CD5-associated proteins in mouse thymocytes after 10 min of pervanadate: wild-type versus Cd5-knockout pull-downs

CD5 is an inhibitory co-receptor on developing T cells whose cytoplasmic tyrosines, once phosphorylated, recruit adaptors and enzymes. Wild-type and Cd5-knockout mouse thymocytes were treated for 10 minutes with pervanadate, which blocks tyrosine phosphatases and drives broad tyrosine phosphorylation, and CD5 was immunoprecipitated. Pull-downs from knockout cells mark proteins captured regardless of CD5.

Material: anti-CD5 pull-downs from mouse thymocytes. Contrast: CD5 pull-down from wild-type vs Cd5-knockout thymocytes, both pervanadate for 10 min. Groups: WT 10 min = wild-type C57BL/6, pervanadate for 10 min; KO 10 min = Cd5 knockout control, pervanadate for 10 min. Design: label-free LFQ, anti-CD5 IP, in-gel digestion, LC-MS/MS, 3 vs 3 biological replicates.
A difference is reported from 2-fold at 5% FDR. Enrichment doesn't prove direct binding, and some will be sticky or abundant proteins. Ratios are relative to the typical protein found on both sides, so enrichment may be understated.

Of 419 proteins compared, 5 were enriched.

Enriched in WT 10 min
gene	protein_name	fold	q
Cd5	T-cell surface glycoprotein CD5	500×	2e-05
Sh3kbp1	SH3 domain-containing kinase-binding protein 1	4.3×	0.03

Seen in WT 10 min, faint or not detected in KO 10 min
gene	description	replicates_detected
Ubash3a	Ubiquitin-associated and SH3 domain-containing protein A	3/3
Crkl	Crk-like protein	3/3
Pik3r1	Phosphatidylinositol 3-kinase regulatory subunit alpha	3/3

Along with CD5, the enriched proteins include SH3KBP1 (CIN85) and three partners not detected in knockout pull-downs: the phosphatase UBASH3A, the adaptor CRKL and the PI3-kinase regulatory subunit p85α. Together they point to a CD5-nucleated complex linking ubiquitin-ligase adaptors, phosphatase activity and PI3-kinase signalling.